Splicing factor 3b subunit 1 (SF3B1) in Gallus gallus

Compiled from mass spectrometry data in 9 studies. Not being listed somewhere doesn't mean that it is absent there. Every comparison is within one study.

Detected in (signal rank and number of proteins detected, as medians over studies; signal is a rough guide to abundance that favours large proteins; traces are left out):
- bursa of Fabricius (Gallus gallus with Reticuloendotheliosis virus): rank 83 of 5600 (1 study)
- midbrain: rank 140 of 5800 (1 study)
- DT40 cells: rank 160 of 5100 (2 studies, 140 to 180)
- chondrogenic micromass culture: rank 400 of 5900 (1 study)
- brain: rank 690 of 6300 (1 study)
- embryonic fibroblasts: rank 440 of 2300 (1 study)
- liver: rank 780 of 5300 (1 study)

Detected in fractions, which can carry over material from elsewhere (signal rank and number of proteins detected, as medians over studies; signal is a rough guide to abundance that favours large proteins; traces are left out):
- DT40 cells, chromatin: rank 120 of 4200 (1 study)
- cultured cells, chromosome scaffold: rank 52 of 300 (1 study)

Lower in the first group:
- chondrogenic micromass cultures from chicken embryonic limb bud chondroprogenitor cells | day 15 vs day 1 of chondrogenic culture | 1.6× (n=3)